nadK (NAD kinase) in Escherichia coli [P0A7B3]

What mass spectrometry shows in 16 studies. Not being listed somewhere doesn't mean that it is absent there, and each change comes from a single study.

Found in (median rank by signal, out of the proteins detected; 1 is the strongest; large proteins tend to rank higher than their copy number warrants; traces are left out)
biofilm | #1300 of 2400 (1 study)
cultured cells | #1300 of 2200 (12 studies, middle half 1100 to 1500)
cultured cells (Escherichia coli with Escherichia phage hildybeyeler) | #1600 of 2400 (1 study)

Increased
Escherichia coli K-12 DH5α cells grown in M9LB medium | early stationary phase vs exponential phase | 1.5x (n=3)
Escherichia coli ATCC 25922 grown to early stationary phase in Mueller-Hinton broth | nitroxoline-resistant mutant M7 vs wild type | 1.6x (n=4)

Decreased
Escherichia coli clinical isolate FI10 cultures in LB medium | recA deletion vs wild type, both treated with ciprofloxacin | 1.9x (n=6)